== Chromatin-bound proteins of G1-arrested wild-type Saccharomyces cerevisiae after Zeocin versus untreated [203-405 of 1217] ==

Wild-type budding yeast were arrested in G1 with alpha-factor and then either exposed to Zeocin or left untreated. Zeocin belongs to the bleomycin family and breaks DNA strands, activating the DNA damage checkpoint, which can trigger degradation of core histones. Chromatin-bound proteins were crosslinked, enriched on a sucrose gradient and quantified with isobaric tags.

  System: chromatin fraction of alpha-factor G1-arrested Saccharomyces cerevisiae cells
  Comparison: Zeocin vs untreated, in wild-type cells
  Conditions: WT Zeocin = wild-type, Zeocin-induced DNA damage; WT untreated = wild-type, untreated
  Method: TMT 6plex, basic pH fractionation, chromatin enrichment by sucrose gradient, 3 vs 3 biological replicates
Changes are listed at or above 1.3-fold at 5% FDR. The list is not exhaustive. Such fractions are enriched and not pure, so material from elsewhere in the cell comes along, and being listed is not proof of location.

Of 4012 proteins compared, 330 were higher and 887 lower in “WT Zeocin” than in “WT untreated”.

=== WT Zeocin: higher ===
CKS1 (Cyclin-dependent kinases regulatory subunit): 1.4×, 3/3 agree; PAN2 (PAN2-PAN3 deadenylation complex catalytic subunit PAN2): 1.4×, 3/3 agree; TRX2 (Thioredoxin-2): 1.4×, 3/3 agree; SHB17 (Sedoheptulose 1,7-bisphosphatase): 1.4×, 3/3 agree; YCR051W (Ankyrin repeat-containing protein YCR051W): 1.4×, 3/3 agree; MSP1 (Outer mitochondrial transmembrane helix translocase): 1.4×, 3/3 agree; HMT1 (Protein arginine N-methyltransferase 1): 1.4×, 3/3 agree; SPE1 (Ornithine decarboxylase): 1.4×, 3/3 agree; PRS1 (Ribose-phosphate pyrophosphokinase 1): 1.4×, 3/3 agree; VPS20 (Vacuolar protein sorting-associated protein 20): 1.4×, 3/3 agree; RLP24 (Ribosome biogenesis protein RLP24): 1.4×, 3/3 agree; ERG13 (Hydroxymethylglutaryl-CoA synthase): 1.4×, 3/3 agree; HOF1 (Cytokinesis protein 2): 1.4×, 3/3 agree; RGA1 (Rho-type GTPase-activating protein 1): 1.4×, 3/3 agree; TMT1 (Trans-aconitate 3-methyltransferase): 1.4×, 3/3 agree; YJU3 (Monoglyceride lipase): 1.4×, 3/3 agree; NFU1 (NifU-like protein, mitochondrial): 1.4×, 3/3 agree; SER1 (Phosphoserine aminotransferase): 1.4×, 3/3 agree; SGT1 (Protein SGT1): 1.4×, 3/3 agree.
YRB30 (Ran-specific GTPase-activating protein 30): 1.4×, 3/3 agree; HSP10 (10 kDa heat shock protein, mitochondrial): 1.4×, 3/3 agree; ROY1 (Non-SCF-type F-box protein ROY1): 1.4×, 3/3 agree; YMR226C (NADP-dependent 3-hydroxy acid dehydrogenase): 1.4×, 3/3 agree; HSP78 (Heat shock protein 78, mitochondrial): 1.4×, 3/3 agree; LEU9 (2-isopropylmalate synthase 2, mitochondrial): 1.4×, 3/3 agree; FAT1 (Very long-chain fatty acid transport protein): 1.4×, 3/3 agree; ERG11 (Lanosterol 14-alpha demethylase CYP51): 1.4×, 3/3 agree; ALG1 (Chitobiosyldiphosphodolichol beta-mannosyltransferase): 1.4×, 3/3 agree; RPS21A (Small ribosomal subunit protein eS21A): 1.4×, 3/3 agree; RPL33A (Large ribosomal subunit protein eL33A): 1.4×, 3/3 agree; SCT1 (Glycerol-3-phosphate O-acyltransferase 1): 1.4×, 3/3 agree; IAH1 (Isoamyl acetate-hydrolyzing esterase): 1.4×, 3/3 agree; ADH6 (NADP-dependent alcohol dehydrogenase 6): 1.4×, 3/3 agree; PRE8 (Proteasome subunit alpha type-2): 1.4×, 3/3 agree; ALA1 (Alanine--tRNA ligase, mitochondrial): 1.4×, 3/3 agree; KEL2 (Kelch repeat-containing protein 2): 1.4×, 3/3 agree; TSR2 (Pre-rRNA-processing protein TSR2): 1.4×, 3/3 agree; VPS21 (Vacuolar protein sorting-associated protein 21): 1.4×, 3/3 agree.
GIM3 (Prefoldin subunit 4): 1.4×, 3/3 agree; LSB5 (LAS seventeen-binding protein 5): 1.4×, 3/3 agree; KIC1 (Serine/threonine-protein kinase KIC1): 1.4×, 3/3 agree; GCN1 (eIF-2-alpha kinase activator GCN1): 1.4×, 3/3 agree; PDX3 (Pyridoxamine 5'-phosphate oxidase): 1.4×, 3/3 agree; ERG27 (3-keto-steroid reductase ERG27): 1.4×, 3/3 agree; PSF3 (DNA replication complex GINS protein PSF3): 1.4×, 3/3 agree; GTR2 (GTP-binding protein GTR2): 1.4×, 3/3 agree; GLN1 (Glutamine synthetase): 1.4×, 3/3 agree; YOL057W (Probable dipeptidyl peptidase 3): 1.4×, 3/3 agree; RPT1 (26S proteasome regulatory subunit 7 homolog): 1.4×, 3/3 agree; ILV1 (Threonine dehydratase, mitochondrial): 1.4×, 3/3 agree; MEF2 (Ribosome-releasing factor 2, mitochondrial): 1.4×, 3/3 agree; RPS28B (Small ribosomal subunit protein eS28B): 1.4×, 3/3 agree; PRX1 (Peroxiredoxin PRX1, mitochondrial): 1.4×, 3/3 agree; RAD53 (Serine/threonine-protein kinase RAD53): 1.4×, 3/3 agree; DAP1 (Damage response protein 1): 1.4×, 3/3 agree; CCT3 (T-complex protein 1 subunit gamma): 1.4×, 3/3 agree; RPN2 (26S proteasome regulatory subunit RPN2): 1.4×, 3/3 agree.
PHO80 (PHO85 cyclin PHO80): 1.4×, 3/3 agree; FOL3 (Dihydrofolate synthetase): 1.4×, 3/3 agree; PHA2 (Probable prephenate dehydratase): 1.4×, 3/3 agree; CMK1 (Calcium/calmodulin-dependent protein kinase I): 1.4×, 3/3 agree; FCP1 (RNA polymerase II subunit A C-terminal domain phosphatase): 1.4×, 3/3 agree; CDC9 (DNA ligase 1): 1.4×, 3/3 agree; CHA1 (Catabolic L-serine/threonine dehydratase): 1.4×, 3/3 agree; RPN6 (26S proteasome regulatory subunit RPN6): 1.4×, 3/3 agree; FPR1 (FK506-binding protein 1): 1.4×, 3/3 agree; CDC37 (Hsp90 co-chaperone Cdc37): 1.4×, 3/3 agree; TRP3 (Multifunctional tryptophan biosynthesis protein): 1.4×, 3/3 agree; EDE1 (EH domain-containing and endocytosis protein 1): 1.4×, 3/3 agree; CDC60 (Leucine--tRNA ligase, cytoplasmic): 1.4×, 3/3 agree; ERG1 (Squalene epoxidase ERG1): 1.4×, 3/3 agree; RPS15 (Small ribosomal subunit protein uS19): 1.4×, 3/3 agree; CIR1 (Probable electron transfer flavoprotein subunit beta): 1.4×, 3/3 agree; TCP1 (T-complex protein 1 subunit alpha): 1.4×, 3/3 agree; CCT7 (T-complex protein 1 subunit eta): 1.4×, 3/3 agree; RPN8 (26S proteasome regulatory subunit RPN8): 1.4×, 3/3 agree.
SLY1 (Protein SLY1): 1.4×, 3/3 agree; CWC27 (Peptidyl-prolyl isomerase CWC27): 1.4×, 3/3 agree; FSH1 (Family of serine hydrolases 1): 1.4×, 3/3 agree; WTM1 (Transcriptional modulator WTM1): 1.4×, 3/3 agree; ERG6 (Sterol 24-C-methyltransferase ERG6): 1.4×, 3/3 agree; CTF4 (DNA polymerase alpha-binding protein): 1.4×, 3/3 agree; NIT3 (Omega-amidase NIT3): 1.4×, 3/3 agree; VTC2 (Vacuolar transporter chaperone complex subunit 2): 1.4×, 3/3 agree; SPB4 (ATP-dependent rRNA helicase SPB4): 1.4×, 3/3 agree; URA7 (CTP synthase 1): 1.4×, 3/3 agree; DUS1 (tRNA-dihydrouridine(16/17) synthase [NAD(P)(+)]): 1.4×, 3/3 agree; MAS2 (Mitochondrial-processing peptidase subunit alpha): 1.4×, 3/3 agree; YER156C (MYG1 protein YER156C): 1.4×, 3/3 agree; GFA1 (Glutamine--fructose-6-phosphate aminotransferase [isomerizing]): 1.4×, 3/3 agree; GSH1 (Glutamate--cysteine ligase): 1.4×, 3/3 agree; YER152C (Uncharacterized protein YER152C): 1.4×, 3/3 agree; NVJ2 (Nucleus-vacuole junction protein 2): 1.4×, 3/3 agree; YPT52 (GTP-binding protein YPT52): 1.4×, 3/3 agree; URA8 (CTP synthase 2): 1.4×, 3/3 agree.
SEC21 (Coatomer subunit gamma): 1.4×, 3/3 agree; IMO32 (Probable alcohol acetyltransferase): 1.4×, 3/3 agree; ANR2 (Uncharacterized protein ANR2): 1.4×, 3/3 agree; SSZ1 (Ribosome-associated complex subunit SSZ1): 1.4×, 3/3 agree; ALT1 (Alanine aminotransferase, mitochondrial): 1.4×, 3/3 agree; DNM1 (Dynamin-related protein DNM1): 1.4×, 3/3 agree.

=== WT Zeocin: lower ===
UPC2 (Sterol uptake control protein 2): 2.8×, 3/3 agree; VPS71 (Vacuolar protein sorting-associated protein 71): 2.8×, 3/3 agree; RPA12 (DNA-directed RNA polymerase I subunit RPA12): 2.7×, 3/3 agree; HOS3 (Histone deacetylase HOS3): 2.7×, 3/3 agree; NOP10 (H/ACA ribonucleoprotein complex subunit NOP10): 2.7×, 3/3 agree; BOP3 (Protein BOP3): 2.7×, 3/3 agree; RRT14 (Regulator of rDNA transcription protein 14): 2.7×, 3/3 agree; CUP9 (Homeobox protein CUP9): 2.7×, 3/3 agree; RIM1 (Single-stranded DNA-binding protein RIM1, mitochondrial): 2.7×, 3/3 agree; UTP9 (U3 small nucleolar RNA-associated protein 9): 2.7×, 3/3 agree; VHR2 (Transcription factor VHR2): 2.7×, 3/3 agree; SWR1 (Helicase SWR1): 2.7×, 3/3 agree; BUD21 (U3 small nucleolar RNA-associated protein 16): 2.7×, 3/3 agree; TFG1 (Transcription initiation factor IIF subunit alpha): 2.7×, 3/3 agree; AZF1 (Transcription factor AZF1): 2.7×, 3/3 agree; HHO1 (Histone H1): 2.7×, 3/3 agree.
TFB4 (General transcription and DNA repair factor IIH subunit TFB4): 2.7×, 3/3 agree; NOP14 (Nucleolar complex protein 14): 2.7×, 3/3 agree; POM34 (Nucleoporin POM34): 2.7×, 3/3 agree; ARP9 (Actin-like protein ARP9): 2.7×, 3/3 agree; YCG1 (Condensin complex subunit 3): 2.7×, 3/3 agree; RRN7 (RNA polymerase I-specific transcription initiation factor RRN7): 2.7×, 3/3 agree; RPC37 (DNA-directed RNA polymerase III subunit RPC5): 2.7×, 3/3 agree; FOB1 (DNA replication fork-blocking protein FOB1): 2.7×, 3/3 agree; RRP9 (Ribosomal RNA-processing protein 9): 2.6×, 3/3 agree; YLL054C (Uncharacterized transcriptional regulatory protein YLL054C): 2.6×, 3/3 agree; CST6 (ATF/CREB activator 2): 2.6×, 3/3 agree; HTZ1 (Histone H2A.Z): 2.6×, 3/3 agree; TFC3 (Transcription factor tau 138 kDa subunit): 2.6×, 3/3 agree; UTP21 (U3 small nucleolar RNA-associated protein 21): 2.6×, 3/3 agree; CRZ1 (Transcriptional regulator CRZ1): 2.6×, 3/3 agree; KAR5 (Nuclear fusion protein KAR5): 2.6×, 3/3 agree.
SOF1 (Protein SOF1): 2.6×, 3/3 agree; YTA7 (ATPase histone chaperone YTA7): 2.6×, 3/3 agree; CDC14 (Tyrosine-protein phosphatase CDC14): 2.6×, 3/3 agree; OAF3 (Oleate activated transcription factor 3): 2.6×, 3/3 agree; RRN6 (RNA polymerase I-specific transcription initiation factor RRN6): 2.6×, 3/3 agree; UTP18 (U3 small nucleolar RNA-associated protein 18): 2.6×, 3/3 agree; CTR1 (Copper transport protein CTR1): 2.6×, 3/3 agree; UTP5 (U3 small nucleolar RNA-associated protein 5): 2.6×, 3/3 agree; RPB8 (DNA-directed RNA polymerases I, II, and III subunit RPABC3): 2.6×, 3/3 agree; RFA1 (Replication factor A protein 1): 2.6×, 3/3 agree; PPN1 (Endopolyphosphatase): 2.6×, 3/3 agree; CTS1 (Endochitinase): 2.6×, 3/3 agree; STB5 (Protein STB5): 2.6×, 3/3 agree; YCS4 (Condensin complex subunit 1): 2.5×, 3/3 agree; SMC4 (Structural maintenance of chromosomes protein 4): 2.5×, 3/3 agree; FAR1 (Cyclin-dependent kinase inhibitor FAR1): 2.5×, 3/3 agree.
UTP13 (U3 small nucleolar RNA-associated protein 13): 2.5×, 3/3 agree; NCB2 (Negative cofactor 2 complex subunit beta): 2.5×, 3/3 agree; ACF2 (Glucan endo-1,3-beta-D-glucosidase 2): 2.5×, 3/3 agree; REB1 (DNA-binding protein REB1): 2.5×, 3/3 agree; TFB2 (General transcription and DNA repair factor IIH subunit TFB2): 2.5×, 3/3 agree; RPA49 (DNA-directed RNA polymerase I subunit RPA49): 2.5×, 3/3 agree; UTP4 (U3 small nucleolar RNA-associated protein 4): 2.5×, 3/3 agree; RAD9 (DNA repair protein RAD9): 2.5×, 3/3 agree; WAR1 (Weak acid resistance protein 1): 2.5×, 3/3 agree; UTP14 (U3 small nucleolar RNA-associated protein 14): 2.5×, 3/3 agree; BRN1 (Condensin complex subunit 2): 2.5×, 3/3 agree; RRN9 (RNA polymerase I-specific transcription initiation factor RRN9): 2.5×, 3/3 agree; SWC4 (SWR1-complex protein 4): 2.5×, 3/3 agree; LYP1 (Lysine-specific permease): 2.5×, 3/3 agree; TFC4 (Transcription factor tau 131 kDa subunit): 2.5×, 3/3 agree; SPT16 (FACT complex subunit SPT16): 2.5×, 3/3 agree.
TFC6 (Transcription factor tau 91 kDa subunit): 2.5×, 3/3 agree; ARP6 (Actin-like protein ARP6): 2.5×, 3/3 agree; RPC19 (DNA-directed RNA polymerases I and III subunit RPAC2): 2.5×, 3/3 agree; RAP1 (DNA-binding protein RAP1): 2.5×, 3/3 agree; HSF1 (Heat shock transcription factor): 2.5×, 3/3 agree; NUP57 (Nucleoporin NUP57): 2.5×, 3/3 agree; RPA43 (DNA-directed RNA polymerase I subunit RPA43): 2.5×, 3/3 agree; RVB1 (RuvB-like protein 1): 2.4×, 3/3 agree; ASM4 (Nucleoporin ASM4): 2.4×, 3/3 agree; RVB2 (RuvB-like protein 2): 2.4×, 3/3 agree; RPO26 (DNA-directed RNA polymerases I, II, and III subunit RPABC2): 2.4×, 3/3 agree; SIR3 (Regulatory protein SIR3): 2.4×, 3/3 agree; SAE2 (DNA endonuclease SAE2): 2.4×, 3/3 agree; BFR2 (Protein BFR2): 2.4×, 3/3 agree; RPA135 (DNA-directed RNA polymerase I subunit RPA135): 2.4×, 3/3 agree; NUP49 (Nucleoporin NUP49/NSP49): 2.4×, 3/3 agree.
TFC8 (Transcription factor tau 60 kDa subunit): 2.4×, 3/3 agree; TFA2 (Transcription initiation factor IIE subunit beta): 2.4×, 3/3 agree; YUR1 (Probable mannosyltransferase YUR1): 2.4×, 3/3 agree; POM152 (Nucleoporin POM152): 2.4×, 3/3 agree; ELF1 (Transcription elongation factor 1): 2.4×, 3/3 agree; MPP10 (U3 small nucleolar RNA-associated protein MPP10): 2.4×, 3/3 agree; IRC20 (Uncharacterized ATP-dependent helicase IRC20): 2.4×, 3/3 agree; UTP11 (U3 small nucleolar RNA-associated protein 11): 2.4×, 3/3 agree; RFA2 (Replication factor A protein 2): 2.4×, 3/3 agree; LCP5 (U3 small nucleolar ribonucleoprotein protein LCP5): 2.4×, 3/3 agree; RAD3 (General transcription and DNA repair factor IIH helicase subunit XPD/RAD3): 2.3×, 3/3 agree; HAA1 (Transcriptional activator HAA1): 2.3×, 3/3 agree; CRH1 (Congo red hypersensitive protein 1): 2.3×, 3/3 agree; NPL6 (Chromatin structure-remodeling complex subunit RSC7): 2.3×, 3/3 agree; ARO80 (Transcriptional activator ARO80): 2.3×, 3/3 agree; PXR1 (Protein PXR1): 2.3×, 3/3 agree.
UTP7 (U3 small nucleolar RNA-associated protein 7): 2.3×, 3/3 agree; TPM2 (Tropomyosin-2): 2.3×, 3/3 agree; ITR2 (Myo-inositol transporter 2): 2.3×, 3/3 agree; IES3 (Ino eighty subunit 3): 2.3×, 3/3 agree; FRE7 (Ferric/cupric reductase transmembrane component 7): 2.3×, 3/3 agree; KAR1 (Cell division control protein KAR1): 2.3×, 3/3 agree.